Thylakoid membrane proteome of wild-type Arabidopsis thaliana Col-0 shoots [1-216 of 2602]

Thylakoid membranes were isolated from shoots of wild-type Arabidopsis thaliana (Col-0) and their proteins digested and measured by label-free mass spectrometry. Thylakoids are the internal chloroplast membranes that carry the light reactions of photosynthesis: photosystems I and II with their light-harvesting antennae, the cytochrome b6f complex and ATP synthase. The wild type serves as the reference for mutants lacking the STN7 kinase or the TAP38 phosphatase, which control state transitions by phosphorylating and dephosphorylating light-harvesting complex II.

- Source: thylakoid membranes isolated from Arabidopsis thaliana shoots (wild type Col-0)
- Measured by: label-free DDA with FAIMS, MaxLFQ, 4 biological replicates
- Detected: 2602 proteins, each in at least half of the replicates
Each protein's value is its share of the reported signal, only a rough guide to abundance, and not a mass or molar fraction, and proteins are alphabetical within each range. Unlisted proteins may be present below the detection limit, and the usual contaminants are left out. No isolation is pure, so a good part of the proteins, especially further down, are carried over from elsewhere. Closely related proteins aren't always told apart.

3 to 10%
- atpB, ATP synthase subunit beta, chloroplastic | usual location: plastid and chloroplast
- LHB1B1, light-harvesting chlorophyll-protein complex II subunit B1
- PSAN, Photosystem I reaction center subunit N, chloroplastic | usual location: plastid and chloroplast

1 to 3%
- At4g32260, ATPase, F0 complex, subunit B/B', bacterial/chloroplast
- atpA, ATP synthase subunit alpha, chloroplastic | usual location: plastid and chloroplast
- CAB3, chlorophyll A/B binding protein 3
- LHCA2, Photosystem I chlorophyll a/b-binding protein 2, chloroplastic | usual location: plastid and chloroplast
- LHCA3, Photosystem I chlorophyll a/b-binding protein 3-1, chloroplastic | usual location: plastid and chloroplast
- LHCA4, Chlorophyll a-b binding protein 4, chloroplastic | usual location: plastid and chloroplast
- LHCB2.4, Chlorophyll a-b binding protein 2.4, chloroplastic | usual location: plastid and chloroplast
- LHCB4.1, Chlorophyll a-b binding protein CP29.1, chloroplastic | usual location: plastid and chloroplast
- LHCB4.2, Chlorophyll a-b binding protein CP29.2, chloroplastic | usual location: plastid and chloroplast
- LHCB5, Chlorophyll a-b binding protein CP26, chloroplastic | usual location: plastid and chloroplast
- LHCB6, light harvesting complex photosystem II subunit 6
- petA, Cytochrome f | usual location: plastid and chloroplast
- petB, Cytochrome b6 | usual location: plastid and chloroplast
- petC, Cytochrome b6-f complex iron-sulfur subunit, chloroplastic | usual location: plastid and chloroplast
- psaA, Photosystem I P700 chlorophyll a apoprotein A1 | usual location: plastid and chloroplast
- psaB, Photosystem I P700 chlorophyll a apoprotein A2 | usual location: plastid and chloroplast
- psaD1, Photosystem I reaction center subunit II-1, chloroplastic | usual location: plastid and chloroplast
- PSAE1, Photosystem I reaction center subunit IV A, chloroplastic | usual location: plastid and chloroplast
- PSAH1, Photosystem I reaction center subunit VI-1, chloroplastic | usual location: plastid and chloroplast
- PSAK, Photosystem I reaction center subunit psaK, chloroplastic | usual location: plastid and chloroplast
- PSAL, Photosystem I reaction center subunit XI, chloroplastic | usual location: plastid and chloroplast
- psbA, Photosystem II protein D1 | usual location: plastid and chloroplast
- psbB, Photosystem II CP47 reaction center protein | usual location: plastid and chloroplast
- psbC, Photosystem II CP43 reaction center protein | usual location: plastid and chloroplast
- psbD, Photosystem II D2 protein | usual location: plastid and chloroplast
- psbF, Cytochrome b559 subunit beta | usual location: plastid and chloroplast
- psbH, Photosystem II reaction center protein H | usual location: plastid and chloroplast
- PSBO1, Oxygen-evolving enhancer protein 1-1, chloroplastic | usual location: plastid and chloroplast
- PSBP1, Oxygen-evolving enhancer protein 2-1, chloroplastic | usual location: plastid and chloroplast
- PSBQ1, Oxygen-evolving enhancer protein 3-1, chloroplastic | usual location: plastid and chloroplast
- PSBQ2, Oxygen-evolving enhancer protein 3-2, chloroplastic | usual location: plastid and chloroplast
- PSBS, Photosystem II 22 kDa protein, chloroplastic | usual location: plastid and chloroplast
- PSBT, Photosystem II 5 kDa protein, chloroplastic | usual location: plastid and chloroplast

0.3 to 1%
- At1g21500, unknown protein
- AT1G51400.1, Photosystem II 5 kD protein
- At1g54780, UPF0603 protein At1g54780, chloroplastic | usual location: plastid and chloroplast
- ATPC1, ATP synthase gamma chain 1, chloroplastic | usual location: plastid and chloroplast
- ATPD, ATP synthase subunit delta, chloroplastic | usual location: plastid and chloroplast
- atpE, ATP synthase epsilon chain, chloroplastic | usual location: plastid and chloroplast
- atpF, ATP synthase subunit b, chloroplastic | usual location: plastid and chloroplast
- CURT1A, Protein CURVATURE THYLAKOID 1A, chloroplastic | usual location: plastid and chloroplast
- DRT112, Plastocyanin major isoform, chloroplastic | usual location: plastid and chloroplast
- FTSH2, ATP-dependent zinc metalloprotease FTSH 2, chloroplastic | usual location: plastid and chloroplast
- LFNR1, Ferredoxin--NADP reductase, leaf isozyme 1, chloroplastic | usual location: plastid and chloroplast
- LFNR2, Ferredoxin--NADP reductase, leaf isozyme 2, chloroplastic | usual location: plastid and chloroplast
- LHCA1, Chlorophyll a-b binding protein 6, chloroplastic | usual location: plastid and chloroplast
- LHCB3, Chlorophyll a-b binding protein 3, chloroplastic | usual location: plastid and chloroplast
- petD, Cytochrome b6-f complex subunit 4 | usual location: plastid and chloroplast
- PETE, Plastocyanin minor isoform, chloroplastic | usual location: plastid and chloroplast
- psaC, Photosystem I iron-sulfur center | usual location: plastid and chloroplast
- PSAF, Photosystem I reaction center subunit III, chloroplastic | usual location: plastid and chloroplast
- PSAG, Photosystem I reaction center subunit V, chloroplastic | usual location: plastid and chloroplast
- PSB27-1, Photosystem II repair protein PSB27-H1, chloroplastic | usual location: plastid and chloroplast
- psbE, Cytochrome b559 subunit alpha | usual location: plastid and chloroplast
- psbL, Photosystem II reaction center protein L | usual location: plastid and chloroplast
- PSBO2, Oxygen-evolving enhancer protein 1-2, chloroplastic | usual location: plastid and chloroplast
- PSBR, Photosystem II 10 kDa polypeptide, chloroplastic | usual location: plastid and chloroplast
- rbcL, Ribulose bisphosphate carboxylase large chain | usual location: plastid and chloroplast

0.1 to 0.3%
- At1g71500, Rieske (2Fe-2S) domain-containing protein
- AT1G74730.1, Protein of unknown function (DUF1118)
- At2g28720, Histone H2B.3 | usual location: nucleus and chromosome
- At3g47070, LOCATED IN: thylakoid, chloroplast thylakoid membrane, chloroplast, chloroplast envelope
- At3g61870, unknown protein
- At4g02530, Thylakoid lumenal 16.5 kDa protein, chloroplastic | usual location: plastid and chloroplast
- AT5G08050.1, Protein of unknown function (DUF1118)
- At5g27290, unknown protein
- atpI, ATP synthase subunit a, chloroplastic | usual location: plastid and chloroplast
- CAS, Calcium sensing receptor, chloroplastic | usual location: plastid and chloroplast
- CHLP, Geranylgeranyl diphosphate reductase, chloroplastic | usual location: plastid and chloroplast
- CURT1B, Protein CURVATURE THYLAKOID 1B, chloroplastic | usual location: plastid and chloroplast
- CYP74A, Allene oxide synthase, chloroplastic | usual location: plastid and chloroplast
- FBA1, Fructose-bisphosphate aldolase 1, chloroplastic | usual location: plastid and chloroplast
- FBA2, Fructose-bisphosphate aldolase 2, chloroplastic | usual location: plastid and chloroplast
- FTSH5, ATP-dependent zinc metalloprotease FTSH 5, chloroplastic | usual location: plastid and chloroplast
- HCF136, Photosystem II stability/assembly factor HCF136, chloroplastic | usual location: plastid and chloroplast
- HCF244, Protein HIGH CHLOROPHYLL FLUORESCENCE PHENOTYPE 244, chloroplastic | usual location: plastid and chloroplast
- LHCB2.2, Chlorophyll a-b binding protein 2.2, chloroplastic | usual location: plastid and chloroplast
- LHCB4.3, Chlorophyll a-b binding protein CP29.3, chloroplastic | usual location: plastid and chloroplast
- MPH1, Protein MAINTENANCE OF PSII UNDER HIGH LIGHT 1 | usual location: plastid and chloroplast
- PAP1, Probable plastid-lipid-associated protein 1, chloroplastic | usual location: plastid and chloroplast
- PAP3, Probable plastid-lipid-associated protein 3, chloroplastic | usual location: plastid and chloroplast
- PAP6, Plastid-lipid-associated protein 6, chloroplastic | usual location: plastid and chloroplast
- PGR5, Protein PROTON GRADIENT REGULATION 5, chloroplastic | usual location: plastid and chloroplast
- PGRL1A, PGR5-like protein 1A, chloroplastic | usual location: plastid and chloroplast
- PRXQ, Peroxiredoxin Q, chloroplastic | usual location: plastid and chloroplast
- PSAE2, Photosystem I reaction center subunit IV B, chloroplastic | usual location: plastid and chloroplast
- PSAH2, Photosystem I reaction center subunit VI-2, chloroplastic | usual location: plastid and chloroplast
- PTAC16, Protein PLASTID TRANSCRIPTIONALLY ACTIVE 16, chloroplastic | usual location: plastid and chloroplast
- RBCS-1A, Ribulose bisphosphate carboxylase small subunit 1A, chloroplastic | usual location: plastid and chloroplast
- RCA, Ribulose bisphosphate carboxylase/oxygenase activase, chloroplastic | usual location: plastid and chloroplast
- rpl16, Large ribosomal subunit protein uL16c | usual location: plastid and chloroplast
- STR4, Rhodanese-like domain-containing protein 4, chloroplastic | usual location: plastid and chloroplast
- THF1, Protein THYLAKOID FORMATION 1, chloroplastic | usual location: plastid and chloroplast
- TIC62, Protein TIC 62, chloroplastic | usual location: plastid and chloroplast
- TL29, Thylakoid lumenal 29 kDa protein, chloroplastic | usual location: plastid and chloroplast

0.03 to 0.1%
- AAC1, ADP,ATP carrier protein 1, mitochondrial | usual location: mitochondrion
- ALB3, Inner membrane protein ALBINO3, chloroplastic | usual location: plastid and chloroplast
- AOC2, Allene oxide cyclase 2, chloroplastic | usual location: plastid and chloroplast
- APE1, acclimation of photosynthesis to environment
- APXT, L-ascorbate peroxidase T, chloroplastic | usual location: plastid and chloroplast
- At1g07660, Histone H4 | usual location: nucleus and chromosome
- At1g07920, GTP binding Elongation factor Tu family protein
- At1g14345, NAD(P)-linked oxidoreductase superfamily protein
- At1g54500, Rubredoxin-like superfamily protein
- At2g03420, unknown protein
- At2g05310, unknown protein
- At2g10940, Bifunctional inhibitor/lipid-transfer protein/seed storage 2S albumin superfamily protein
- At2g21960, unknown protein
- At2g44920, Thylakoid lumenal 15 kDa protein 1, chloroplastic | usual location: plastid and chloroplast
- At3g12345, unknown protein
- At3g51510, unknown protein
- At3g59780, Rhodanese/Cell cycle control phosphatase superfamily protein
- AT3G63160.1, FUNCTIONS IN: molecular_function unknown
- At3g63540, Thylakoid lumenal 19 kDa protein, chloroplastic | usual location: plastid and chloroplast
- At4g13200, Uncharacterized protein At4g13200, chloroplastic | usual location: plastid and chloroplast
- At4g13500, unknown protein
- At4g27700, Rhodanese-like domain-containing protein 14, chloroplastic | usual location: plastid and chloroplast
- At5g02160, unknown protein
- At5g02740, Ribosomal protein S24e family protein
- AT5G03880.1, Thioredoxin family protein
- At5g08670, ATP synthase subunit beta-1, mitochondrial | usual location: mitochondrion
- At5g27670, Probable histone H2A.5 | usual location: nucleus and chromosome
- AT5G37360.1, unknown protein
- AT5G44020.1, HAD superfamily, subfamily IIIB acid phosphatase
- At5g51010, Rubredoxin-like superfamily protein
- At5g57345, unknown protein
- BCA1, Beta carbonic anhydrase 1, chloroplastic | usual location: plastid and chloroplast
- CAT3, Catalase-3 | usual location: peroxisome
- CHLG, Chlorophyll synthase, chloroplastic | usual location: plastid and chloroplast
- CHLM, Magnesium protoporphyrin IX methyltransferase, chloroplastic | usual location: plastid and chloroplast
- CRD1, Magnesium-protoporphyrin IX monomethyl ester [oxidative] cyclase, chloroplastic | usual location: plastid and chloroplast
- CSP41B, Chloroplast stem-loop binding protein of 41 kDa b, chloroplastic | usual location: plastid and chloroplast
- CURT1C, Protein CURVATURE THYLAKOID 1C, chloroplastic | usual location: plastid and chloroplast
- CYP26-2, Peptidyl-prolyl cis-trans isomerase CYP26-2, chloroplastic | usual location: plastid and chloroplast
- CYP38, Peptidyl-prolyl cis-trans isomerase CYP38, chloroplastic | usual location: plastid and chloroplast
- DEGP1, Protease Do-like 1, chloroplastic | usual location: plastid and chloroplast
- ENH1, rubredoxin family protein
- FKBP13, Peptidyl-prolyl cis-trans isomerase FKBP13, chloroplastic | usual location: plastid and chloroplast
- FKBP16-3, Peptidyl-prolyl cis-trans isomerase FKBP16-3, chloroplastic | usual location: plastid and chloroplast
- FKBP16-4, Peptidyl-prolyl cis-trans isomerase FKBP16-4, chloroplastic | usual location: plastid and chloroplast
- FKBP17-2, Peptidyl-prolyl cis-trans isomerase FKBP17-2, chloroplastic | usual location: plastid and chloroplast
- FLU, Protein FLUORESCENT IN BLUE LIGHT, chloroplastic | usual location: plastid and chloroplast
- FTSH1, ATP-dependent zinc metalloprotease FTSH 1, chloroplastic | usual location: plastid and chloroplast
- FTSH8, ATP-dependent zinc metalloprotease FTSH 8, chloroplastic | usual location: plastid and chloroplast
- GAPB, Glyceraldehyde-3-phosphate dehydrogenase GAPB, chloroplastic | usual location: plastid and chloroplast
- GLN2, Glutamine synthetase, chloroplastic/mitochondrial | usual location: plastid and chloroplast
- GLO1, Glycolate oxidase 1 | usual location: peroxisome
- HTR4, Histone H3.3 | usual location: nucleus and chromosome
- LHCA5, Photosystem I chlorophyll a/b-binding protein 5, chloroplastic | usual location: plastid and chloroplast
- LHCA6, Photosystem I chlorophyll a/b-binding protein 6, chloroplastic | usual location: plastid and chloroplast
- LIL3.1, Light-harvesting complex-like protein 3 isotype 1, chloroplastic | usual location: plastid and chloroplast
- LOX2, Lipoxygenase 2, chloroplastic | usual location: plastid and chloroplast
- MFP1, MAR-binding filament-like protein 1 | usual location: plastid and chloroplast
- ndhE, NAD(P)H-quinone oxidoreductase subunit 4L, chloroplastic | usual location: plastid and chloroplast
- ndhF, NAD(P)H-quinone oxidoreductase subunit 5, chloroplastic | usual location: plastid and chloroplast
- ndhH, NAD(P)H-quinone oxidoreductase subunit H, chloroplastic | usual location: plastid and chloroplast
- ndhI, NAD(P)H-quinone oxidoreductase subunit I, chloroplastic | usual location: plastid and chloroplast
- ndhJ, NAD(P)H-quinone oxidoreductase subunit J, chloroplastic | usual location: plastid and chloroplast
- ndhK, NAD(P)H-quinone oxidoreductase subunit K, chloroplastic | usual location: plastid and chloroplast
- ndhM, NAD(P)H-quinone oxidoreductase subunit M, chloroplastic | usual location: plastid and chloroplast
- ndhN, NAD(P)H-quinone oxidoreductase subunit N, chloroplastic | usual location: plastid and chloroplast
- ndhS, NAD(P)H-quinone oxidoreductase subunit S, chloroplastic | usual location: plastid and chloroplast
- ndhU, NAD(P)H-quinone oxidoreductase subunit U, chloroplastic | usual location: plastid and chloroplast
- OHP2, Light-harvesting complex-like protein OHP2, chloroplastic | usual location: plastid and chloroplast
- PAP12, Probable plastid-lipid-associated protein 12, chloroplastic | usual location: plastid and chloroplast
- PAP13, Probable plastid-lipid-associated protein 13, chloroplastic | usual location: plastid and chloroplast
- PAP2, Probable plastid-lipid-associated protein 2, chloroplastic | usual location: plastid and chloroplast
- PAP4, Probable plastid-lipid-associated protein 4, chloroplastic | usual location: plastid and chloroplast
- PAP8, Probable plastid-lipid-associated protein 8, chloroplastic | usual location: plastid and chloroplast
- PGRL1B, PGR5-like protein 1B, chloroplastic | usual location: plastid and chloroplast
- PIFI, Protein POST-ILLUMINATION CHLOROPHYLL FLUORESCENCE INCREASE, chloroplastic | usual location: plastid and chloroplast
- PMDH2, Malate dehydrogenase 2, peroxisomal | usual location: peroxisome
- PNSB1, Photosynthetic NDH subunit of subcomplex B 1, chloroplastic | usual location: plastid and chloroplast
- PNSB2, Photosynthetic NDH subunit of subcomplex B 2, chloroplastic | usual location: plastid and chloroplast
- PNSB4, Photosynthetic NDH subunit of subcomplex B 4, chloroplastic | usual location: plastid and chloroplast
- PNSB5, Photosynthetic NDH subunit of subcomplex B 5, chloroplastic | usual location: plastid and chloroplast
- PNSL1, Photosynthetic NDH subunit of lumenal location 1, chloroplastic | usual location: plastid and chloroplast
- PNSL2, Photosynthetic NDH subunit of lumenal location 2, chloroplastic | usual location: plastid and chloroplast
- PNSL3, Photosynthetic NDH subunit of lumenal location 3, chloroplastic | usual location: plastid and chloroplast
- PNSL4, Photosynthetic NDH subunit of lumenal location 4, chloroplastic | usual location: plastid and chloroplast
- PNSL5, Photosynthetic NDH subunit of lumenal location 5, chloroplastic | usual location: plastid and chloroplast
- PORB, Protochlorophyllide reductase B, chloroplastic | usual location: plastid and chloroplast
- PORC, Protochlorophyllide reductase C, chloroplastic | usual location: plastid and chloroplast
- PPD6, PsbP domain-containing protein 6, chloroplastic | usual location: plastid and chloroplast
- PPL1, PsbP-like protein 1, chloroplastic | usual location: plastid and chloroplast
- psaJ, Photosystem I reaction center subunit IX | usual location: plastid and chloroplast
- PSAO, Photosystem I subunit O | usual location: plastid and chloroplast
- RBCS-3B, Ribulose bisphosphate carboxylase small subunit 3B, chloroplastic | usual location: plastid and chloroplast
- RPL12A, Large ribosomal subunit protein bL12cz | usual location: plastid and chloroplast
- SHM1, Serine hydroxymethyltransferase 1, mitochondrial | usual location: mitochondrion and cytoplasm
- SOQ1, Protein SUPPRESSOR OF QUENCHING 1, chloroplastic | usual location: plastid and chloroplast
- STR9, Rhodanese-like domain-containing protein 9, chloroplastic | usual location: plastid and chloroplast
- TGG2, Myrosinase 2
- TIP1-2, Aquaporin TIP1-2 | usual location: vacuole
- TL17, Thylakoid lumenal 17.4 kDa protein, chloroplastic | usual location: plastid and chloroplast
- TL20.3, Thylakoid lumenal protein TL20.3, chloroplastic | usual location: plastid and chloroplast
- TPT, Triose phosphate/phosphate translocator TPT, chloroplastic | usual location: plastid and chloroplast
- TUFA, Elongation factor Tu, chloroplastic | usual location: plastid and chloroplast
- VDE1, Violaxanthin de-epoxidase, chloroplastic | usual location: plastid and chloroplast
- YCF37, homolog of Synechocystis YCF37
- ycf4, Photosystem I assembly protein Ycf4 | usual location: plastid and chloroplast
- YCF54, Protein YCF54, chloroplastic | usual location: plastid and chloroplast

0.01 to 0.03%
- AT2G04039.1, unknown protein
- At5g38520, alpha/beta-Hydrolases superfamily protein
- BCA2, Beta carbonic anhydrase 2, chloroplastic | usual location: plastid and chloroplast
- CYP37, Peptidyl-prolyl cis-trans isomerase CYP37, chloroplastic | usual location: plastid and chloroplast
- GLDP1, Glycine dehydrogenase (decarboxylating) 1, mitochondrial | usual location: mitochondrion
- ndhA, NAD(P)H-quinone oxidoreductase subunit 1, chloroplastic | usual location: plastid and chloroplast
- OHP1, Light-harvesting complex-like protein OHP1, chloroplastic | usual location: plastid and chloroplast
- PDS, 15-cis-phytoene desaturase, chloroplastic/chromoplastic | usual location: plastid and chloroplast
- PPD5, PsbP domain-containing protein 5, chloroplastic | usual location: plastid and chloroplast
- PPOX1, Protoporphyrinogen oxidase 1, chloroplastic | usual location: plastid and chloroplast
- TRXM2, Thioredoxin M2, chloroplastic | usual location: plastid and chloroplast

The most abundant proteins are almost all core subunits of photosystems I and II, their chlorophyll a/b-binding antenna proteins, the oxygen-evolving enhancer proteins on the lumenal side, cytochrome b6f subunits and chloroplast ATP synthase, as expected for this membrane. Lumenal plastocyanin and the peripheral ferredoxin–NADP reductase are also well represented. Proteins from other compartments, such as mitochondrial glycine dehydrogenase, are found only at far lower levels, reflecting minor carry-over in the membrane preparation. Values are each protein's share of the total measured signal, not absolute amounts.